== deoxyCer 20:0 ==

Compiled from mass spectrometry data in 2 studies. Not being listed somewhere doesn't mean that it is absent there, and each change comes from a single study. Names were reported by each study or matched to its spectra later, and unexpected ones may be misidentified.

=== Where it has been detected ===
• epididymal adipose tissue (Mus musculus)	1 study
• skeletal muscle (Mus musculus)	1 study

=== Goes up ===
• aged (112 weeks) vs young (8 weeks) [femoral muscle of male C57BL/6J mice]: 3.1-fold (n=5)